**Pseudomonas aeruginosa PA4321 DUF4350 domain-containing protein [Q9HW80]**

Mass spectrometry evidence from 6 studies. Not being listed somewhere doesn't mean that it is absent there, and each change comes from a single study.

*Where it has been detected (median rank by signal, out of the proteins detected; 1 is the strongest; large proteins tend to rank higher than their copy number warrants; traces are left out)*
• cultured cells: rank 1500 of 3800 (4 studies, 850 to 2400)
• cultured cells (Pseudomonas aeruginosa with Pseudomonas phage phiKZ): rank 1400 of 3300 (1 study)
• cultured cells (Pseudomonas aeruginosa with Pseudomonas phage WCHPA-P1): rank 1800 of 3400 (1 study)

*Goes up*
• carbenicillin (4 h) vs untreated 4 h control [Pseudomonas aeruginosa clinical isolate LESB58 grown in cation-adjusted Mueller-Hinton broth]: 6-fold (n=4)
• piperacillin (4 h) vs untreated 4 h control [Pseudomonas aeruginosa clinical isolate LESB58 grown in cation-adjusted Mueller-Hinton broth]: 2.9-fold (n=4)